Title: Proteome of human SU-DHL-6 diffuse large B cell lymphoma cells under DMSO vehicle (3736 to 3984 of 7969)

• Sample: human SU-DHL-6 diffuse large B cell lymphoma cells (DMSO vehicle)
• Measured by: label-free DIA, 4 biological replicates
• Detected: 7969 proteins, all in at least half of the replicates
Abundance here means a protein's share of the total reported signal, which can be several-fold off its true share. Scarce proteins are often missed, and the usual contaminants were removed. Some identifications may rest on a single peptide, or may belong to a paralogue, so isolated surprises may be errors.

3736. PPIE, Peptidyl-prolyl cis-trans isomerase E [Q9UNP9]	19 ppm
3737. ZMYND8, MYND-type zinc finger-containing chromatin reader ZMYND8 [Q9ULU4]	19 ppm
3738. PI4KB, Phosphatidylinositol 4-kinase beta [Q9UBF8]	19 ppm
3739. STARD7, StAR-related lipid transfer protein 7, mitochondrial [Q9NQZ5]	19 ppm
3740. EXOSC1, Exosome complex component CSL4 [Q9Y3B2]	19 ppm
3741. TOE1, Target of EGR1 protein 1 [Q96GM8]	19 ppm
3742. TRAPPC8, Trafficking protein particle complex subunit 8 [Q9Y2L5]	19 ppm
3743. IL2RG, Cytokine receptor common subunit gamma [P31785]	19 ppm
3744. NAA30, N-alpha-acetyltransferase 30 [Q147X3]	19 ppm
3745. MRPL2, Large ribosomal subunit protein uL2m [Q5T653]	19 ppm
3746. TYW3, tRNA wybutosine-synthesizing protein 3 homolog [Q6IPR3]	19 ppm
3747. PRDM10, PR domain zinc finger protein 10 [Q9NQV6]	19 ppm
3748. IRF2BP1, Interferon regulatory factor 2-binding protein 1 [Q8IU81]	19 ppm
3749. ARHGAP4, Rho GTPase-activating protein 4 [P98171]	19 ppm
3750. DHX37, Probable ATP-dependent RNA helicase DHX37 [Q8IY37]	19 ppm
3751. MACROD1, ADP-ribose glycohydrolase MACROD1 [Q9BQ69]	19 ppm
3752. RABGGTA, Geranylgeranyl transferase type-2 subunit alpha [Q92696]	19 ppm
3753. PDP1, [Pyruvate dehydrogenase [acetyl-transferring]]-phosphatase 1, mitochondrial [Q9P0J1]	19 ppm
3754. PIH1D1, PIH1 domain-containing protein 1 [Q9NWS0]	19 ppm
3755. GLUL, Glutamine synthetase [P15104]	19 ppm
3756. PLCB3, 1-phosphatidylinositol 4,5-bisphosphate phosphodiesterase beta-3 [Q01970]	19 ppm
3757. EIF4G3, Eukaryotic translation initiation factor 4 gamma 3 [O43432]	19 ppm
3758. MGMT, Methylated-DNA--protein-cysteine methyltransferase [P16455]	19 ppm
3759. EPS15L1, Epidermal growth factor receptor substrate 15-like 1 [Q9UBC2]	19 ppm
3760. SPTLC2, Serine palmitoyltransferase 2 [O15270]	19 ppm
3761. GTF3C2, General transcription factor 3C polypeptide 2 [Q8WUA4]	19 ppm
3762. GLA, Alpha-galactosidase A [P06280]	19 ppm
3763. KDSR, 3-ketodihydrosphingosine reductase [Q06136]	19 ppm
3764. SLC25A33, Solute carrier family 25 member 33 [Q9BSK2]	19 ppm
3765. ENAH, Protein enabled homolog [Q8N8S7]	19 ppm
3766. DTNB, Dystrobrevin beta [O60941]	19 ppm
3767. NDUFA11, NADH dehydrogenase [ubiquinone] 1 alpha subcomplex subunit 11 [Q86Y39]	19 ppm
3768. RINT1, RAD50-interacting protein 1 [Q6NUQ1]	19 ppm
3769. ATG13, Autophagy-related protein 13 [O75143]	19 ppm
3770. NUDT16, U8 snoRNA-decapping enzyme [Q96DE0]	19 ppm
3771. ZNF512, Zinc finger protein 512 [Q96ME7]	19 ppm
3772. CEP97, Centrosomal protein of 97 kDa [Q8IW35]	19 ppm
3773. RPL26L1, Ribosomal protein uL24-like [Q9UNX3]	19 ppm
3774. AURKA, Aurora kinase A [O14965]	19 ppm
3775. RAD50, DNA repair protein RAD50 [Q92878]	19 ppm
3776. RFWD3, E3 ubiquitin-protein ligase RFWD3 [Q6PCD5]	19 ppm
3777. GALM, Galactose mutarotase [Q96C23]	19 ppm
3778. NXN, Nucleoredoxin [Q6DKJ4]	19 ppm
3779. PAXX, Protein PAXX [Q9BUH6]	19 ppm
3780. RANBP9, Ran-binding protein 9 [Q96S59]	19 ppm
3781. NBAS, NBAS subunit of NRZ tethering complex [A2RRP1]	19 ppm
3782. METTL14, N(6)-adenosine-methyltransferase non-catalytic subunit METTL14 [Q9HCE5]	19 ppm
3783. MTERF3, Transcription termination factor 3, mitochondrial [Q96E29]	19 ppm
3784. ADO, 2-aminoethanethiol dioxygenase [Q96SZ5]	19 ppm
3785. ZNF267/ZNF35, Zinc finger protein 267 [Q14586]	19 ppm, seen in 3 of 4
3786. CRTAP, Cartilage-associated protein [O75718]	19 ppm
3787. MRPS21, Small ribosomal subunit protein bS21m [P82921]	19 ppm
3788. KIF20B, Kinesin-like protein KIF20B [Q96Q89]	19 ppm
3789. TMT1A, Thiol S-methyltransferase TMT1A [Q9H8H3]	19 ppm
3790. IRF2, Interferon regulatory factor 2 [P14316]	19 ppm
3791. SAMHD1, Deoxynucleoside triphosphate triphosphohydrolase SAMHD1 [Q9Y3Z3]	19 ppm
3792. PIP4P1, Type 1 phosphatidylinositol 4,5-bisphosphate 4-phosphatase [Q86T03]	19 ppm
3793. CD200R1, Cell surface glycoprotein CD200 receptor 1 [Q8TD46]	19 ppm
3794. TMEM214, Transmembrane protein 214 [Q6NUQ4]	19 ppm
3795. NUDT9, ADP-ribose pyrophosphatase, mitochondrial [Q9BW91]	19 ppm
3796. PIP5K1C/PIP5K1A/PIPSL, Phosphatidylinositol 4-phosphate 5-kinase type-1 gamma [O60331]	19 ppm
3797. EXOC2, Exocyst complex component 2 [Q96KP1]	19 ppm
3798. MED4, Mediator of RNA polymerase II transcription subunit 4 [Q9NPJ6]	19 ppm
3799. APOO, MICOS complex subunit MIC26 [Q9BUR5]	19 ppm
3800. TTC27, Tetratricopeptide repeat protein 27 [Q6P3X3]	19 ppm
3801. LYRM2, LYR motif-containing protein 2 [Q9NU23]	19 ppm
3802. CYP51A1, Lanosterol 14-alpha demethylase [Q16850]	19 ppm
3803. POLR2G, DNA-directed RNA polymerase II subunit RPB7 [P62487]	18 ppm
3804. UNK, RING finger protein unkempt homolog [Q9C0B0]	18 ppm
3805. H2AC11/H2AC7/H2AC20/…, Histone H2A type 1 [P0C0S8]	18 ppm
3806. ERBIN, Erbin [Q96RT1]	18 ppm
3807. MPC1, Mitochondrial pyruvate carrier 1 [Q9Y5U8]	18 ppm
3808. NDOR1, NADPH-dependent diflavin oxidoreductase 1 [Q9UHB4]	18 ppm
3809. FPGS, Folylpolyglutamate synthase, mitochondrial [Q05932]	18 ppm
3810. CEP55, Centrosomal protein of 55 kDa [Q53EZ4]	18 ppm
3811. ESYT2, Extended synaptotagmin-2 [A0FGR8]	18 ppm
3812. TLK2/TLK1, Serine/threonine-protein kinase tousled-like 2 [Q86UE8]	18 ppm
3813. RSBN1L/RSBN1, Lysine-specific demethylase RSBN1L [Q6PCB5]	18 ppm
3814. ACYP2, Acylphosphatase-2 [P14621]	18 ppm
3815. RRP8, Ribosomal RNA-processing protein 8 [O43159]	18 ppm
3816. FAH, Fumarylacetoacetase [P16930]	18 ppm
3817. TOX4, TOX high mobility group box family member 4 [O94842]	18 ppm
3818. WDR44, WD repeat-containing protein 44 [Q5JSH3]	18 ppm
3819. EIF4ENIF1, Eukaryotic translation initiation factor 4E transporter [Q9NRA8]	18 ppm
3820. PIP5K1A, Phosphatidylinositol 4-phosphate 5-kinase type-1 alpha [Q99755]	18 ppm
3821. ZWILCH, Protein zwilch homolog [Q9H900]	18 ppm
3822. CACNA1E, Voltage-dependent R-type calcium channel subunit alpha-1E [Q15878]	18 ppm
3823. TXNDC9, Thioredoxin domain-containing protein 9 [O14530]	18 ppm
3824. GIPC1, PDZ domain-containing protein GIPC1 [O14908]	18 ppm
3825. FER, Tyrosine-protein kinase Fer [P16591]	18 ppm
3826. CCPG1, Cell cycle progression protein 1 [Q9ULG6]	18 ppm
3827. PDHX, Pyruvate dehydrogenase protein X component, mitochondrial [O00330]	18 ppm
3828. GTF3C5, General transcription factor 3C polypeptide 5 [Q9Y5Q8]	18 ppm
3829. MRPL41, Large ribosomal subunit protein mL41 [Q8IXM3]	18 ppm
3830. GNA15, Guanine nucleotide-binding protein subunit alpha-15 [P30679]	18 ppm
3831. STX17, Syntaxin-17 [P56962]	18 ppm
3832. SLC25A14, Brain mitochondrial carrier protein 1 [O95258]	18 ppm
3833. ZNF316, Zinc finger protein 316 [A6NFI3]	18 ppm
3834. USP22, Ubiquitin carboxyl-terminal hydrolase 22 [Q9UPT9]	18 ppm
3835. LNPK, Endoplasmic reticulum junction formation protein lunapark [Q9C0E8]	18 ppm
3836. ZNF609, Zinc finger protein 609 [O15014]	18 ppm
3837. WDR26, WD repeat-containing protein 26 [Q9H7D7]	18 ppm
3838. C1orf198, Uncharacterized protein C1orf198 [Q9H425]	18 ppm
3839. LAPTM4A, Lysosomal-associated transmembrane protein 4A [Q15012]	18 ppm
3840. AFDN, Afadin [P55196]	18 ppm
3841. CNOT2, CCR4-NOT transcription complex subunit 2 [Q9NZN8]	18 ppm
3842. RDH14, Retinol dehydrogenase 14 [Q9HBH5]	18 ppm
3843. TAF9/TAF9B, Transcription initiation factor TFIID subunit 9 [Q16594]	18 ppm
3844. RGS19/RGS20/RGS17, Regulator of G-protein signaling 19 [P49795]	18 ppm
3845. ACSL4, Long-chain-fatty-acid--CoA ligase 4 [O60488]	18 ppm
3846. ROMO1, Reactive oxygen species modulator 1 [P60602]	18 ppm
3847. SRGAP2, SLIT-ROBO Rho GTPase-activating protein 2 [O75044]	18 ppm
3848. DIAPH3, Protein diaphanous homolog 3 [Q9NSV4]	18 ppm
3849. TUBGCP6, Gamma-tubulin complex component 6 [Q96RT7]	18 ppm
3850. TMCC3, Transmembrane and coiled-coil domain protein 3 [Q9ULS5]	18 ppm
3851. AAMP, Angio-associated migratory cell protein [Q13685]	18 ppm
3852. CRK, Adapter molecule crk [P46108]	18 ppm
3853. SMG6, Telomerase-binding protein EST1A [Q86US8]	18 ppm
3854. IL16, Pro-interleukin-16 [Q14005]	18 ppm
3855. OGFR, Opioid growth factor receptor [Q9NZT2]	18 ppm
3856. PPIG, Peptidyl-prolyl cis-trans isomerase G [Q13427]	18 ppm
3857. GALNT11, Polypeptide N-acetylgalactosaminyltransferase 11 [Q8NCW6]	18 ppm
3858. CENPL, Centromere protein L [Q8N0S6]	18 ppm
3859. RRAS2, Ras-related protein R-Ras2 [P62070]	18 ppm
3860. ACTR10, Actin-related protein 10 [Q9NZ32]	18 ppm
3861. HAX1, HCLS1-associated protein X-1 [O00165]	18 ppm
3862. TFB2M, Dimethyladenosine transferase 2, mitochondrial [Q9H5Q4]	18 ppm
3863. GEMIN2, Gem-associated protein 2 [O14893]	18 ppm
3864. RAD1, Cell cycle checkpoint protein RAD1 [O60671]	18 ppm
3865. ALG8, Dolichyl pyrophosphate Glc1Man9GlcNAc2 alpha-1,3-glucosyltransferase [Q9BVK2]	18 ppm
3866. NPTN, Neuroplastin [Q9Y639]	18 ppm
3867. MED6, Mediator of RNA polymerase II transcription subunit 6 [O75586]	18 ppm
3868. ADD3, Gamma-adducin [Q9UEY8]	18 ppm
3869. CARD8, Caspase recruitment domain-containing protein 8 [Q9Y2G2]	18 ppm
3870. DMAP1, DNA methyltransferase 1-associated protein 1 [Q9NPF5]	18 ppm
3871. SQLE, Squalene monooxygenase [Q14534]	18 ppm
3872. DCTN6, Dynactin subunit 6 [O00399]	18 ppm
3873. LRRC8A, Volume-regulated anion channel subunit LRRC8A [Q8IWT6]	18 ppm
3874. RABEP1, Rab GTPase-binding effector protein 1 [Q15276]	18 ppm
3875. GTF2H3, General transcription factor IIH subunit 3 [Q13889]	18 ppm
3876. IFIT3, Interferon-induced protein with tetratricopeptide repeats 3 [O14879]	18 ppm
3877. FAM111A, Serine protease FAM111A [Q96PZ2]	18 ppm
3878. IL10RB, Interleukin-10 receptor subunit beta [Q08334]	18 ppm
3879. HSDL1, Inactive hydroxysteroid dehydrogenase-like protein 1 [Q3SXM5]	18 ppm
3880. CEP85L, Centrosomal protein of 85 kDa-like [Q5SZL2]	18 ppm, seen in 3 of 4
3881. MIS12, Protein MIS12 homolog [Q9H081]	18 ppm
3882. KCMF1, E3 ubiquitin-protein ligase KCMF1 [Q9P0J7]	18 ppm
3883. BAHD1, Bromo adjacent homology domain-containing 1 protein [Q8TBE0]	18 ppm
3884. TRMT5, tRNA (guanine(37)-N(1))-methyltransferase [Q32P41]	18 ppm
3885. MVK, Mevalonate kinase [Q03426]	18 ppm
3886. ANKRD17, Ankyrin repeat domain-containing protein 17 [O75179]	18 ppm
3887. MICU1, Calcium uptake protein 1, mitochondrial [Q9BPX6]	18 ppm
3888. HSPA2, Heat shock-related 70 kDa protein 2 [P54652]	18 ppm
3889. GEMIN6, Gem-associated protein 6 [Q8WXD5]	18 ppm
3890. SCYL2, SCY1-like protein 2 [Q6P3W7]	18 ppm
3891. CC2D1B, Coiled-coil and C2 domain-containing protein 1B [Q5T0F9]	18 ppm
3892. ZSCAN25, Zinc finger and SCAN domain-containing protein 25 [Q6NSZ9]	18 ppm
3893. VIRMA, Protein virilizer homolog [Q69YN4]	18 ppm
3894. EMSY, BRCA2-interacting transcriptional repressor EMSY [Q7Z589]	18 ppm
3895. GRK6, G protein-coupled receptor kinase 6 [P43250]	18 ppm
3896. PTEN, Phosphatidylinositol 3,4,5-trisphosphate 3-phosphatase and dual-specificity protein phosphatase PTEN [P60484]	18 ppm
3897. CHD7/CHD8/CHD1/…, Chromodomain-helicase-DNA-binding protein 7 [Q9P2D1]	18 ppm
3898. YIPF3, Protein YIPF3 [Q9GZM5]	18 ppm
3899. MED17, Mediator of RNA polymerase II transcription subunit 17 [Q9NVC6]	18 ppm
3900. MYEF2, Myelin expression factor 2 [Q9P2K5]	18 ppm
3901. PLS1, Plastin-1 [Q14651]	18 ppm
3902. ATP6V0C, V-type proton ATPase 16 kDa proteolipid subunit c [P27449]	18 ppm
3903. AKAP1, A-kinase anchor protein 1, mitochondrial [Q92667]	18 ppm
3904. GGPS1, Geranylgeranyl pyrophosphate synthase [O95749]	18 ppm
3905. HAUS1, HAUS augmin-like complex subunit 1 [Q96CS2]	18 ppm
3906. COMMD7, COMM domain-containing protein 7 [Q86VX2]	18 ppm
3907. WDR76, WD repeat-containing protein 76 [Q9H967]	17 ppm
3908. ATG7, Ubiquitin-like modifier-activating enzyme ATG7 [O95352]	17 ppm
3909. ACTR5, Actin-related protein 5 [Q9H9F9]	17 ppm
3910. FN1, Fibronectin [P02751]	17 ppm
3911. THTPA, Thiamine-triphosphatase [Q9BU02]	17 ppm
3912. IFT27, Intraflagellar transport protein 27 homolog [Q9BW83]	17 ppm
3913. ZBTB11, Zinc finger and BTB domain-containing protein 11 [O95625]	17 ppm
3914. UBE2Q1, Ubiquitin-conjugating enzyme E2 Q1 [Q7Z7E8]	17 ppm
3915. PRKRIP1, PRKR-interacting protein 1 [Q9H875]	17 ppm
3916. UIMC1, BRCA1-A complex subunit RAP80 [Q96RL1]	17 ppm
3917. ERCC6, DNA excision repair protein ERCC-6 [Q03468]	17 ppm
3918. STOM, Stomatin [P27105]	17 ppm
3919. NUBP2, Cytosolic Fe-S cluster assembly factor NUBP2 [Q9Y5Y2]	17 ppm
3920. MICOS13, MICOS complex subunit MIC13 [Q5XKP0]	17 ppm
3921. ZC3H8, Zinc finger CCCH domain-containing protein 8 [Q8N5P1]	17 ppm
3922. ARFGAP3, ADP-ribosylation factor GTPase-activating protein 3 [Q9NP61]	17 ppm
3923. UBE2R2, Ubiquitin-conjugating enzyme E2 R2 [Q712K3]	17 ppm
3924. TRIM56, E3 ubiquitin-protein ligase TRIM56 [Q9BRZ2]	17 ppm
3925. PTP4A2, Protein tyrosine phosphatase type IVA 2 [Q12974]	17 ppm
3926. ABRAXAS2, BRISC complex subunit Abraxas 2 [Q15018]	17 ppm
3927. MRPL40, Large ribosomal subunit protein mL40 [Q9NQ50]	17 ppm
3928. PLEKHF2, Pleckstrin homology domain-containing family F member 2 [Q9H8W4]	17 ppm
3929. EEF2K, Eukaryotic elongation factor 2 kinase [O00418]	17 ppm
3930. TRMT1L, tRNA (guanine(27)-N(2))-dimethyltransferase [Q7Z2T5]	17 ppm
3931. TRANK1, TPR and ankyrin repeat-containing protein 1 [O15050]	17 ppm
3932. ANKLE2, Ankyrin repeat and LEM domain-containing protein 2 [Q86XL3]	17 ppm
3933. GPATCH1, G patch domain-containing protein 1 [Q9BRR8]	17 ppm
3934. ANXA2/ANXA2P2, Annexin A2 [P07355]	17 ppm
3935. POLR3E, DNA-directed RNA polymerase III subunit RPC5 [Q9NVU0]	17 ppm
3936. RNF214, RING finger protein 214 [Q8ND24]	17 ppm
3937. LIMD1, LIM domain-containing protein 1 [Q9UGP4]	17 ppm
3938. TRIP12, E3 ubiquitin-protein ligase TRIP12 [Q14669]	17 ppm
3939. SLC35B2, Adenosine 3'-phospho 5'-phosphosulfate transporter 1 [Q8TB61]	17 ppm
3940. RRAS/RRAS2, Ras-related protein R-Ras [P10301]	17 ppm
3941. INTS9, Integrator complex subunit 9 [Q9NV88]	17 ppm
3942. GPD2, Glycerol-3-phosphate dehydrogenase, mitochondrial [P43304]	17 ppm
3943. CBL, E3 ubiquitin-protein ligase CBL [P22681]	17 ppm
3944. DCUN1D5/DCUN1D4, DCN1-like protein 5 [Q9BTE7]	17 ppm
3945. MRPL55, Large ribosomal subunit protein mL55 [Q7Z7F7]	17 ppm
3946. SIRT5, NAD-dependent protein deacylase sirtuin-5, mitochondrial [Q9NXA8]	17 ppm
3947. SEC24B, Protein transport protein Sec24B [O95487]	17 ppm
3948. PEX6, Peroxisomal ATPase PEX6 [Q13608]	17 ppm
3949. DPY19L1, Protein C-mannosyl-transferase DPY19L1 [Q2PZI1]	17 ppm
3950. GALE, UDP-glucose 4-epimerase [Q14376]	17 ppm
3951. ORC2, Origin recognition complex subunit 2 [Q13416]	17 ppm
3952. CDIPT, CDP-diacylglycerol--inositol 3-phosphatidyltransferase [O14735]	17 ppm
3953. RRP7A/RRP7BP, Ribosomal RNA-processing protein 7 homolog A [Q9Y3A4]	17 ppm
3954. VPS39, Vam6/Vps39-like protein [Q96JC1]	17 ppm
3955. RETSAT, All-trans-retinol 13,14-reductase [Q6NUM9]	17 ppm
3956. UTP23, rRNA-processing protein UTP23 homolog [Q9BRU9]	17 ppm
3957. BUB1, Mitotic checkpoint serine/threonine-protein kinase BUB1 [O43683]	17 ppm
3958. PRKAG1, 5'-AMP-activated protein kinase subunit gamma-1 [P54619]	17 ppm
3959. TIMM29, Mitochondrial import inner membrane translocase subunit Tim29 [Q9BSF4]	17 ppm
3960. BUB1B, Mitotic checkpoint serine/threonine-protein kinase BUB1 beta [O60566]	17 ppm
3961. DOCK7, Dedicator of cytokinesis protein 7 [Q96N67]	17 ppm
3962. ERLIN2, Erlin-2 [O94905]	17 ppm
3963. CDK12, Cyclin-dependent kinase 12 [Q9NYV4]	17 ppm
3964. SMG9, Nonsense-mediated mRNA decay factor SMG9 [Q9H0W8]	17 ppm
3965. SFSWAP, Splicing factor, suppressor of white-apricot homolog [Q12872]	17 ppm
3966. RAB43, Ras-related protein Rab-43 [Q86YS6]	17 ppm
3967. PDLIM5, PDZ and LIM domain protein 5 [Q96HC4]	17 ppm
3968. GCAT, 2-amino-3-ketobutyrate coenzyme A ligase, mitochondrial [O75600]	17 ppm
3969. PATZ1, POZ-, AT hook-, and zinc finger-containing protein 1 [Q9HBE1]	17 ppm
3970. BCR, Breakpoint cluster region protein [P11274]	17 ppm
3971. LMF2, Lipase maturation factor 2 [Q9BU23]	17 ppm
3972. FAM136A, Protein FAM136A [Q96C01]	17 ppm
3973. TJP1, Tight junction protein 1 [Q07157]	17 ppm, seen in 3 of 4
3974. MPLKIP, M-phase-specific PLK1-interacting protein [Q8TAP9]	17 ppm
3975. ICAM1, Intercellular adhesion molecule 1 [P05362]	17 ppm
3976. ARRB2, Beta-arrestin-2 [P32121]	17 ppm
3977. NOL8, Nucleolar protein 8 [Q76FK4]	17 ppm
3978. ALKBH7, Alpha-ketoglutarate-dependent dioxygenase alkB homolog 7, mitochondrial [Q9BT30]	17 ppm
3979. INTS14, Integrator complex subunit 14 [Q96SY0]	17 ppm
3980. INSR/IGF1R, Insulin receptor [P06213]	17 ppm
3981. PSEN1/PSEN2, Presenilin-1 [P49768]	17 ppm
3982. IFT25, Intraflagellar transport protein 25 homolog [Q9Y547]	17 ppm
3983. SPINDOC, Spindlin interactor and repressor of chromatin-binding protein [Q9BUA3]	17 ppm
3984. MAN2A1, Alpha-mannosidase 2 [Q16706]	17 ppm